# PC O-18:0_22:6

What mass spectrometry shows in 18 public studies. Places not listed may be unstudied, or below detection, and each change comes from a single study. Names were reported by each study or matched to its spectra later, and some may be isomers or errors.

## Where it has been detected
heart (Mus musculus) | 3 studies
blood plasma (Mus musculus) | 3 studies
blood plasma (Homo sapiens) | 2 studies
MIA PaCa-2 cells (Homo sapiens) | 2 studies
HEK293 cells (Homo sapiens) | 1 study
RCC4 cells (Homo sapiens) | 1 study
HT-1080 cells (Homo sapiens) | 1 study
kidney (Mus musculus) | 1 study
testis (Mus musculus) | 1 study
embryonic fibroblasts (Mus musculus) | 1 study
heart ventricle (Mus musculus) | 1 study
CD8+ T cells (Mus musculus) | 1 study

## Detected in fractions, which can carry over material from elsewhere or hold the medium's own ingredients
skeletal muscle, mitochondria (Homo sapiens) | 1 study
heart, mitochondria (Mus musculus) | 1 study
kidney cortex, mitochondria (Rattus norvegicus) | 1 study

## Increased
pansteatitis vs healthy, in males — adipose tissue of wild-caught male Mozambique tilapia from Loskop Dam — 4.8x (n=9)
alkylglycerol diet vs standard chow, in dilated cardiomyopathy — blood plasma of 26-week-old female mice — 21x (n=7)
alkylglycerol diet vs standard chow, in non-transgenic mice — blood plasma of 26-week-old female mice — 25x (n=11)
alkylglycerol diet vs standard chow, in dilated cardiomyopathy — blood plasma of 26-week-old male mice — 19x (n=8)
alkylglycerol diet vs standard chow, in dilated cardiomyopathy — ventricles of 26-week-old female mice — 4.9x (n=7)
alkylglycerol diet vs standard chow, in non-transgenic mice — ventricles of 26-week-old female mice — 7.8x (n=11)
alkylglycerol diet vs standard chow, in dilated cardiomyopathy — ventricles of 26-week-old male mice — 2.8x (n=8)
alkylglycerol diet vs standard chow, in non-transgenic mice — ventricles of 26-week-old male mice — 5.6x (n=7)

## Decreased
lauric acid-rich diet vs normal chow, both with vehicle — plasma of female mice with experimental autoimmune encephalomyelitis — 2.6x (n=9)
streptozotocin-induced diabetes (16 weeks) vs non-diabetic vehicle — blood plasma of adult male FVB/NJ mice — 2.2x (n=6)
phosphoethanolamine (1 day) vs control medium — activated OT-I CD8+ T cells from mice expanded in culture — 4.5x (n=5)
phosphoethanolamine (3 days) vs control medium — activated OT-I CD8+ T cells from mice expanded in culture — 5.5x (n=5)
phosphoethanolamine (5 days) vs control medium — activated OT-I CD8+ T cells from mice expanded in culture — 6.7x (n=5)
swim training (4 weeks) vs non-swimming — hearts (ventricles) of adult male FVB/N mice — 1.6x (n=6)
dilated cardiomyopathy vs non-transgenic, both on standard chow — ventricles of 26-week-old female mice — 1.6x (n=8)